## ZMO1711 – PurR-regulated permease PerM, Zymomonas mobilis

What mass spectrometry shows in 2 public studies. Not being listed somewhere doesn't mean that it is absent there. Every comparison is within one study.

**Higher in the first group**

cellobiose-adapted growth vs glucose growth — cell pellets of Zymomonas mobilis ZM4 expressing Caulobacter crescentus glycosyl hydrolase GH3 — 2.1× (n=3)
aerobic vs anaerobic growth, rich medium, stationary phase — Zymomonas mobilis ZM4 cells grown in rich medium with glucose — 4.5× (n=3)
minimal vs rich medium, anaerobic, stationary phase — Zymomonas mobilis ZM4 cells grown in minimal medium with glucose vs Zymomonas mobilis ZM4 cells grown in rich medium with glucose — 3.5× (n=3)